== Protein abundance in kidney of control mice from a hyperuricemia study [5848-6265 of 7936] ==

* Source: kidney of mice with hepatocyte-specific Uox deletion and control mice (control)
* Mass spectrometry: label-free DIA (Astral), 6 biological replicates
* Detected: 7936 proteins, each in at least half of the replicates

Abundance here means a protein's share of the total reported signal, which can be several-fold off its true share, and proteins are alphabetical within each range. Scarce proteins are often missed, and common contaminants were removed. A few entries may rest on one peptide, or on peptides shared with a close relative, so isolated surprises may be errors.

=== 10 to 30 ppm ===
* Aspg, 60 kDa lysophospholipase
* B3GNT2, N-acetyllactosaminide beta-1,3-N-acetylglucosaminyltransferase 2
* Bin2, Bridging integrator 2
* Bok, Bcl-2-related ovarian killer protein
* Cc2d1a, Coiled-coil and C2 domain-containing protein 1A
* Cdc26, Anaphase-promoting complex subunit CDC26
* Clec14a, C-type lectin domain family 14 member A
* Cnot7, CCR4-NOT transcription complex subunit 7
* Ddhd2, Triacylglycerol hydrolase DDHD2
* Ddx50, ATP-dependent RNA helicase DDX50
* Extl2, Exostosin-like 2
* Fam210b, Protein FAM210B, mitochondrial
* Fip1l1, Pre-mRNA 3'-end-processing factor FIP1
* Frg1, Protein FRG1
* Grk2, Beta-adrenergic receptor kinase 1
* Heatr3, HEAT repeat-containing protein 3
* Ift122, Intraflagellar transport protein 122 homolog
* K7U6D0, IgA heavy chain variable region
* Leo1, RNA polymerase-associated protein LEO1
* Llgl1, Lethal(2) giant larvae protein homolog 1
* Malsu1, Mitochondrial assembly of ribosomal large subunit protein 1
* Matn4, Matrilin-4
* Mcrip1, Mapk-regulated corepressor-interacting protein 1
* Mpo, Myeloperoxidase
* Myl6b, Myosin light chain 6B
* Nagpa, N-acetylglucosamine-1-phosphodiester alpha-N-acetylglucosaminidase
* Ndel1, Nuclear distribution protein nudE-like 1
* Nf2, Merlin
* Osgepl1, tRNA N6-adenosine threonylcarbamoyltransferase, mitochondrial
* Ovca2, Esterase OVCA2
* Pacc1, Proton-activated chloride channel
* Pla2g4a, Cytosolic phospholipase A2
* Pltp, Phospholipid transfer protein
* Ppip5k1, Inositol hexakisphosphate and diphosphoinositol-pentakisphosphate kinase 1
* Praf2, PRA1 family protein 2
* Rab23, Ras-related protein Rab-23
* Rabgef1, Rab5 GDP/GTP exchange factor
* Rhbdf1, Inactive rhomboid protein 1
* Rictor, Rapamycin-insensitive companion of mTOR
* Scoc, Short coiled-coil protein
* Shb, SH2 domain-containing adapter protein B
* Snx30, Sorting nexin-30
* Sos1, Son of sevenless homolog 1
* Tcp11l2, T-complex protein 11-like protein 2
* Tmem69, Transmembrane protein 69
* Tnpo2, Transportin-2
* Tor1a, Torsin-1A
* Trmt1, tRNA (guanine(26)-N(2))-dimethyltransferase
* Wfdc3, WAP four-disulfide core domain protein 3
* Zmynd11, Zinc finger MYND domain-containing protein 11

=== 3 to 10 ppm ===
* 1810009J06Rik, Predicted gene 2663
* Aaas, Aladin
* Abca13, ATP-binding cassette sub-family A member 13
* Abcb1b, ATP-dependent translocase ABCB1
* Abhd14a, Abhydrolase domain containing 14A
* Abhd17a, Alpha/beta hydrolase domain-containing protein 17A
* Abl1, Tyrosine-protein kinase ABL1
* Acap2, Arf-GAP with coiled-coil, ANK repeat and PH domain-containing protein 2
* Acot6, Acyl-coenzyme A thioesterase 6
* Adgrl2, Adhesion G protein-coupled receptor L2
* Afap1, Actin filament-associated protein 1
* Aff4, AF4/FMR2 family member 4
* Akap11, A kinase (PRKA) anchor protein 11
* Akap13, A-kinase anchor protein 13
* Aldh18a1, Delta-1-pyrroline-5-carboxylate synthase
* Alg11, GDP-Man:Man(3)GlcNAc(2)-PP-Dol alpha-1,2-mannosyltransferase
* Alg14, UDP-N-acetylglucosamine transferase subunit ALG14
* Amh, Muellerian-inhibiting factor
* Amn1, Protein AMN1 homolog
* Anapc13, Anaphase-promoting complex subunit 13
* Angptl2, Angiopoietin-related protein 2
* Ankrd46, Ankyrin repeat domain-containing protein 46
* Ap5z1, AP-5 complex subunit zeta-1
* Arap1, Arf-GAP with Rho-GAP domain, ANK repeat and PH domain-containing protein 1
* Arhgap12, Rho GTPase-activating protein 12
* Arhgap29, Rho GTPase-activating protein 29
* Arsk, Arylsulfatase K
* Ascc3, Activating signal cointegrator 1 complex subunit 3
* Asns, Asparagine synthetase [glutamine-hydrolyzing]
* Atg2b, Autophagy-related protein 2 homolog B
* Atp9b, Probable phospholipid-transporting ATPase IIB
* Atraid, All-trans retinoic acid-induced differentiation factor
* B9d1, B9 domain-containing protein 1
* Bag3, BAG family molecular chaperone regulator 3
* Baiap2l2, BAR/IMD domain-containing adapter protein 2-like 2
* Bltp1, Bridge-like lipid transfer protein family member 1
* Bmi1, Polycomb complex protein BMI-1
* Bmp2k, BMP-2-inducible protein kinase
* Borcs7, BLOC-1-related complex subunit 7
* Brd3, Bromodomain-containing protein 3
* C8b, Complement component C8 beta chain
* C8g, Complement component C8 gamma chain
* Ca13, Carbonic anhydrase 13
* Camlg, Guided entry of tail-anchored proteins factor CAMLG
* Cant1, Soluble calcium-activated nucleotidase 1
* Carnmt1, Carnosine N-methyltransferase
* Casz1, Zinc finger protein castor homolog 1
* Cbfb, Core-binding factor subunit beta
* Cbl, E3 ubiquitin-protein ligase CBL
* Cblb, E3 ubiquitin-protein ligase CBL-B
* Ccdc141, Coiled-coil domain-containing protein 141
* Cdcp1, CUB domain-containing protein 1
* Cdk7, Cyclin-dependent kinase 7
* Cds1, Phosphatidate cytidylyltransferase 1
* Chd1l, Chromodomain-helicase-DNA-binding protein 1-like
* Chmp1b2, Charged multivesicular body protein 1B2
* Chrne, Acetylcholine receptor subunit epsilon
* Cldn10, Claudin-10
* Cldn4, Claudin-4
* Cmklr1, Chemerin-like receptor 1
* Cnot3, CCR4-NOT transcription complex subunit 3
* Cobl, Protein cordon-bleu
* Col6a5, Collagen alpha-5(VI) chain
* Colec12, Collectin-12
* Crebbp, Histone lysine acetyltransferase CREBBP
* Ctdp1, RNA polymerase II subunit A C-terminal domain phosphatase
* Cwf19l2, CWF19-like protein 2
* Cyp2f2, Cytochrome P450 2F2
* Cyth1, Cytohesin-1
* Cyth2, Cytohesin-2
* Cyth3, Cytohesin-3
* Dbh, Dopamine beta-hydroxylase
* Ddx47, Probable ATP-dependent RNA helicase DDX47
* Dennd5b, DENN domain-containing protein 5B
* Depdc7, DEP domain-containing protein 7
* Dgcr8, Microprocessor complex subunit DGCR8
* Dhdds, Dehydrodolichyl diphosphate synthase complex subunit Dhdds
* Dhrsx, Polyprenol dehydrogenase
* Dhx16, RNA helicase
* Dmap1, DNA methyltransferase 1-associated protein 1
* Dnajc10, DnaJ homolog subfamily C member 10
* Dnajc16, DnaJ homolog subfamily C member 16
* Dnmt1, DNA (cytosine-5)-methyltransferase 1
* Dock10, Dedicator of cytokinesis protein 10
* Dolpp1, Dolichyldiphosphatase 1
* Dpcd, Protein DPCD
* Dtx3l, E3 ubiquitin-protein ligase DTX3L
* Dxo, Decapping and exoribonuclease protein
* Elmo2, Engulfment and cell motility protein 2
* Eloa, Elongin-A
* Eml5, Echinoderm microtubule-associated protein-like 5
* Emx1, Homeobox protein EMX1
* Entpd2, Ectonucleoside triphosphate diphosphohydrolase 2
* Epdr1, Mammalian ependymin-related protein 1
* Etnppl, Ethanolamine-phosphate phospho-lyase
* Evc, EvC complex member EVC
* Evc2, Limbin
* Exoc3l4, Exocyst complex component 3-like protein 4
* Fam50a, Protein FAM50A
* FBPase, Fructose-1,6-bisphosphatase
* Fbxl18, F-box and leucine-rich repeat protein 18
* Fbxo21, F-box only protein 21
* Fcer1g, High affinity immunoglobulin epsilon receptor subunit gamma
* Fibp, Acidic fibroblast growth factor intracellular-binding protein
* Focad, Focadhesin
* Fzd7, Frizzled-7
* Galnt12, Polypeptide N-acetylgalactosaminyltransferase 12
* Ggcx, Vitamin K-dependent gamma-carboxylase
* Gid8, Glucose-induced degradation protein 8 homolog
* Gimap9, GTPase IMAP family member 9
* Gla, Alpha-galactosidase A
* Gm12511, Uncharacterized protein
* Gng10, Guanine nucleotide-binding protein G(I)/G(S)/G(O) subunit gamma-10
* Gnl3, Guanine nucleotide-binding protein-like 3
* Gnptg, N-acetylglucosamine-1-phosphotransferase subunit gamma
* Gpr137b, Integral membrane protein GPR137B
* Gramd2b, GRAM domain-containing protein 2B
* Grtp1, Growth hormone-regulated TBC protein 1
* Grwd1, Glutamate-rich WD repeat-containing protein 1
* Gsdmd, Gasdermin-D
* Gtf3c5, General transcription factor 3C polypeptide 5
* Gtpbp3, 5-taurinomethyluridine-[tRNA] synthase subunit GTPB3, mitochondrial
* Gys2, Glycogen [starch] synthase, liver
* Habp2, Factor VII-activating protease
* Habp4, Intracellular hyaluronan-binding protein 4
* Hcls1, Hematopoietic lineage cell-specific protein
* Hdac3, Histone deacetylase 3
* Heg1, Protein HEG homolog 1
* Hemk2, Methyltransferase HEMK2
* Heph, Hephaestin
* Hgh1, Protein HGH1 homolog
* Hlcs, Biotin--protein ligase
* Icmt, Protein-S-isoprenylcysteine O-methyltransferase
* Ifih1, Interferon-induced helicase C domain-containing protein 1
* Ifitm2, Interferon-induced transmembrane protein 2
* Ift43, Intraflagellar transport protein 43 homolog
* Ighv1-11, Immunoglobulin heavy variable V1-11
* Ighv5-12, Immunoglobulin heavy variable 5-12
* IGHVDJ, Immunoglobulin heavy chain variable region
* Igkv4-57-1, Immunoglobulin kappa variable 4-57-1
* Igkv4-72, Anti-lipoteichoic acid light chain variable region
* Igkv9-120, Immunoglobulin kappa chain variable 9-120
* Ikbip, Inhibitor of nuclear factor kappa-B kinase-interacting protein
* Immp2l, Mitochondrial inner membrane protease subunit 2
* Ipo8, Importin-8
* Ireb2, Iron-responsive element-binding protein 2
* Jmjd6, Bifunctional arginine demethylase and lysyl-hydroxylase JMJD6
* Jmjd7, Bifunctional peptidase and (3S)-lysyl hydroxylase Jmjd7
* Kdm3b, Lysine-specific demethylase 3B
* Kif1b, Kinesin-like protein KIF1B
* Kifap3, Kinesin-associated protein 3
* Klhl22, Kelch-like protein 22
* Krt20, Keratin, type I cytoskeletal 20
* Ldlrap1, Low density lipoprotein receptor adapter protein 1
* Lgals8, Galectin-8
* Lhpp, Phospholysine phosphohistidine inorganic pyrophosphate phosphatase
* Lipt2, Octanoyl-[acyl-carrier-protein]:protein N-octanoyltransferase LIPT2, mitochondrial
* Lmod1, Leiomodin-1
* Lsg1, Large subunit GTPase 1 homolog
* Ltc4s, Leukotriene C4 synthase
* Lyar, Cell growth-regulating nucleolar protein
* Man1a2, Mannosyl-oligosaccharide 1,2-alpha-mannosidase IB
* Map2k7, Dual specificity mitogen-activated protein kinase kinase 7
* Map3k15, Mitogen-activated protein kinase kinase kinase 15
* Map3k2, Mitogen-activated protein kinase kinase kinase 2
* Map3k7, Mitogen-activated protein kinase kinase kinase 7
* Map4k5, Mitogen-activated protein kinase kinase kinase kinase 5
* Mb21d2, Nucleotidyltransferase MB21D2
* Mbd3, Methyl-CpG-binding domain protein 3
* Mcm5, DNA replication licensing factor MCM5
* Mcmbp, Mini-chromosome maintenance complex-binding protein
* Med23, Mediator of RNA polymerase II transcription subunit 23
* Med28, Mediator of RNA polymerase II transcription subunit 28
* Mettl13, eEF1A lysine and N-terminal methyltransferase
* Mettl16, RNA N(6)-adenosine-methyltransferase METTL16
* Micu2, Calcium uptake protein 2, mitochondrial
* Mindy2, Ubiquitin carboxyl-terminal hydrolase MINDY-2
* Mlf2, Myeloid leukemia factor 2
* Mlx, Max-like protein X
* Mob3a, MOB kinase activator 3A
* Mospd1, Motile sperm domain-containing protein 1
* Mrm1, rRNA methyltransferase 1, mitochondrial
* Mrs2, Magnesium transporter MRS2 homolog, mitochondrial
* Mtarc1, Mitochondrial amidoxime-reducing component 1
* Mtg2, Mitochondrial ribosome associated GTPase 2
* Mtmr11, Myotubularin-related protein 11
* Myh4, Myosin-4
* Myo16, Unconventional myosin-XVI
* Naa38, N-alpha-acetyltransferase 38, NatC auxiliary subunit
* Nat9, Alpha/beta-tubulin-N-acetyltransferase 9
* Nckipsd, NCK-interacting protein with SH3 domain
* Ncor1, Nuclear receptor corepressor 1
* Ndst1, Bifunctional heparan sulfate N-deacetylase/N-sulfotransferase 1
* Nefm, Neurofilament medium polypeptide
* Nelfcd, Negative elongation factor D
* Nfib, Nuclear factor 1 B-type
* Nfic, Nuclear factor 1 C-type
* Nhej1, Non-homologous end-joining factor 1
* Nhs, NHS actin remodeling regulator
* Nhsl2, NHS-like protein 2
* Nme7, Nucleoside diphosphate kinase homolog 7
* Noa1, Nitric oxide-associated protein 1
* Nol6, Nucleolar protein 6
* Nop14, Nucleolar protein 14
* Nop2, 28S rRNA (cytosine-C(5))-methyltransferase
* Nop9, Nucleolar protein 9
* Nos3, Nitric oxide synthase 3
* Npnt, Nephronectin
* Nrf1, Nuclear respiratory factor 1
* Nt5dc2, 5'-nucleotidase domain containing 2
* Ntaq1, Protein N-terminal glutamine amidohydrolase
* Ntmt1, N-terminal Xaa-Pro-Lys N-methyltransferase 1
* Ntn1, Netrin-1
* Nup153, Nuclear pore complex protein Nup153
* Ocrl, Inositol polyphosphate 5-phosphatase OCRL
* Optn, Optineurin
* Or5k16, Olfactory receptor
* Osbpl2, Oxysterol-binding protein-related protein 2
* Osbpl5, Oxysterol-binding protein-related protein 5
* Paqr5, Membrane progestin receptor gamma
* Parp9, Protein mono-ADP-ribosyltransferase PARP9
* Pbxip1, Pre-B-cell leukemia transcription factor-interacting protein 1
* Pcid2, PCI domain-containing protein 2
* Pdcd2l, Programmed cell death protein 2-like
* Peak1, Inactive tyrosine-protein kinase PEAK1
* Pglyrp1, Peptidoglycan recognition protein 1
* Phldb1, Pleckstrin homology-like domain family B member 1
* Pigg, GPI ethanolamine phosphate transferase 2
* Pik3ca, Phosphatidylinositol 4,5-bisphosphate 3-kinase catalytic subunit alpha isoform
* Pip4p1, Type 1 phosphatidylinositol 4,5-bisphosphate 4-phosphatase
* Pip5k1a, Phosphatidylinositol 4-phosphate 5-kinase type-1 alpha
* Pla2g6, 85/88 kDa calcium-independent phospholipase A2
* Plekho2, Pleckstrin homology domain-containing family O member 2
* Plxna1, Plexin-A1
* Poglut2, Protein O-glucosyltransferase 2
* Polr3h, DNA-directed RNA polymerase III subunit RPC8
* Pom121, Nuclear envelope pore membrane protein POM 121
* Pou2f1, POU domain, class 2, transcription factor 1
* Pou3f3, POU domain, class 3, transcription factor 3
* Ppil4, Peptidyl-prolyl cis-trans isomerase-like 4
* Ppm1l, Protein phosphatase 1L
* Ppp1r12b, Protein phosphatase 1 regulatory subunit 12B
* Ppp1r16b, Protein phosphatase 1 regulatory inhibitor subunit 16B
* Ppp1r18, Phostensin
* Ppp1r9a, Protein phosphatase 1, regulatory subunit 9A
* Prim1, DNA primase small subunit
* Proc, Vitamin K-dependent protein C
* Proz, Vitamin K-dependent protein Z
* Prpf38a, Pre-mRNA-splicing factor 38A
* Prpf39, Pre-mRNA-processing factor 39
* Ptp4a1, Protein tyrosine phosphatase type IVA 1
* Ptprm, Receptor-type tyrosine-protein phosphatase mu
* Pus7, Pseudouridylate synthase 7 homolog
* Pwp1, Periodic tryptophan protein 1 homolog
* Q61782, Type I epidermal keratin mRNA, 3'end
* Qsox2, Sulfhydryl oxidase 2
* Rab11a, Ras-related protein Rab-11A
* Rab25, Ras-related protein Rab-25
* Rad50, DNA repair protein RAD50
* Ralgapa1, Ral GTPase-activating protein subunit alpha-1
* Rasa2, Ras GTPase-activating protein 2
* Rasa3, Ras GTPase-activating protein 3
* Rasgrp2, RAS guanyl-releasing protein 2
* Rbck1, RanBP-type and C3HC4-type zinc finger-containing protein 1
* Rbm28, RNA-binding protein 28
* Rbpj, Recombining binding protein suppressor of hairless
* Rbsn, Rabenosyn-5
* Rcsd1, CapZ-interacting protein
* Repin1, DNA-binding protein REPIN1
* Rfc4, Replication factor C subunit 4
* Rft1, Man(5)GlcNAc(2)-PP-dolichol translocation protein RFT1
* Rfx1, MHC class II regulatory factor RFX1
* Rgs10, Regulator of G-protein signaling 10
* Rin3, Ras and Rab interactor 3
* Riok3, Serine/threonine-protein kinase RIO3
* Rnase6, Ribonuclease K6
* Rnaseh2c, Ribonuclease H2 subunit C
* Rpa3, Replication protein A 14 kDa subunit
* Rpf2, Ribosome production factor 2 homolog
* Rpp25l, Ribonuclease P protein subunit p25-like protein
* Rrp12, RRP12-like protein
* Rtf2, Replication termination factor 2
* Rtn1, Reticulon-1
* Rtn4, Reticulon
* Rufy2, RUN and FYVE domain-containing protein 2
* Scg2, Secretogranin-2
* Sec11c, Signal peptidase complex catalytic subunit SEC11C
* Selenos, Selenoprotein S
* Septin1, Septin-1
* Sergef, Secretion-regulating guanine nucleotide exchange factor
* Serpine2, Glia-derived nexin
* Sh3bp4, SH3 domain-binding protein 4
* Shroom2, Protein Shroom2
* Siae, Sialate O-acetylesterase
* Sil1, Nucleotide exchange factor SIL1
* Slc12a4, Solute carrier family 12 member 4
* Slc19a3, Thiamine transporter 2
* Slc25a32, Solute carrier family 25 member 32
* Slc26a11, Sodium-independent sulfate anion transporter
* Slc30a7, Zinc transporter 7
* Slc35b2, Adenosine 3'-phospho 5'-phosphosulfate transporter 1
* Slc43a3, Equilibrative nucleobase transporter 1
* Slc52a2, Solute carrier family 52, riboflavin transporter, member 2
* Slx9, Ribosome biogenesis protein SLX9 homolog
* Smtn, Smoothelin
* Snrnp35, U11/U12 small nuclear ribonucleoprotein 35 kDa protein
* Snx13, Sorting nexin-13
* Snx33, Sorting nexin-33
* Sox5, Transcription factor SOX-5
* Sparcl1, SPARC-like protein 1
* Spats2, Spermatogenesis-associated serine-rich protein 2
* Spg11, Spatacsin
* Sqle, Squalene monooxygenase
* Srgap2, SLIT-ROBO Rho GTPase-activating protein 2
* St3gal6, Type 2 lactosamine alpha-2,3-sialyltransferase
* Stat5a, Signal transducer and activator of transcription 5A
* Stk11, Serine/threonine-protein kinase STK11
* Stk38l, Serine/threonine-protein kinase 38-like
* Stx17, Syntaxin-17
* Sult1e1, Sulfotransferase 1E1
* Swi5, DNA repair protein SWI5 homolog
* Syngr2, Synaptogyrin-2
* Sytl4, Synaptotagmin-like protein 4
* Taf5, Transcription initiation factor TFIID subunit 5
* Tanc2, Protein TANC2
* Tatdn3, TatD DNase domain containing 3
* Tax1bp1, Tax1-binding protein 1 homolog
* Tbc1d10b, TBC1 domain family member 10B
* Tbc1d22b, TBC1 domain family, member 22B
* Tcaf1, TRPM8 channel-associated factor 1
* Tcof1, Treacle protein
* Tdp1, Tyrosyl-DNA phosphodiesterase 1
* Tead1, Transcriptional enhancer factor TEF-1
* Tek, Angiopoietin-1 receptor
* Tmem161b, Transmembrane protein 161B
* Tmem259, Membralin
* Tmem35a, Novel acetylcholine receptor chaperone
* Tmem38b, Trimeric intracellular cation channel type B
* Tmem41b, Transmembrane protein 41B
* Tmod1, Tropomodulin-1
* Tppp3, Tubulin polymerization-promoting protein family member 3
* Traf6, TNF receptor-associated factor 6
* Trim24, Transcription intermediary factor 1-alpha
* Trip4, Activating signal cointegrator 1
* Ttc21b, Tetratricopeptide repeat protein 21B
* Ttc27, Tetratricopeptide repeat protein 27
* Tubgcp2, Gamma-tubulin complex component 2
* Tusc2, Tumor suppressor candidate 2
* Tut7, Terminal uridylyltransferase 7
* Ubtd2, Ubiquitin domain-containing protein 2
* Unk, RING finger protein unkempt homolog
* Usp32, Ubiquitin carboxyl-terminal hydrolase 32
* Vav2, Guanine nucleotide exchange factor VAV2
* Vezt, Vezatin
* Vps37a, Vacuolar protein sorting-associated protein 37A
* Vps41, Vacuolar protein sorting-associated protein 41 homolog
* Wac, WW domain-containing adapter protein with coiled-coil
* Wbp11, WW domain-binding protein 11
* Wdr53, WD repeat-containing protein 53
* Wdr6, tRNA (34-2'-O)-methyltransferase regulator WDR6
* Wwp2, NEDD4-like E3 ubiquitin-protein ligase WWP2
* Xrcc1, DNA repair protein XRCC1
* Ybx2, Y-box-binding protein 2
* Ythdc1, YTH domain-containing protein 1
* Zbtb7a, Zinc finger and BTB domain-containing protein 7A
* Zc3h4, Zinc finger CCCH domain-containing protein 4
* Zfp638, Zinc finger protein 638
* Znrf2, E3 ubiquitin-protein ligase ZNRF2